Title: NCAPG – Non-SMC condensin I complex subunit G in Sus scrofa

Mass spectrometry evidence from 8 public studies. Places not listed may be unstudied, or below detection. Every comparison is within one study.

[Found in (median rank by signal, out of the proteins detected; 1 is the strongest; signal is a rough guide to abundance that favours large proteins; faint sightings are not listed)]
• anterior pituitary cells [#1600 of 6400 (1 study)]
• oocytes [#860 of 1700 (1 study)]
• pancreatic ductal organoids [#2500 of 8300 (1 study)]
• IPEC-J2 cells [#1400 of 2000 (1 study)]
• granulosa cells [#1900 of 3700 (2 studies, 1500 to 2300)]
• cecum [#2200 of 3500 (1 study)]
• pancreas [#4000 of 6000 (1 study)]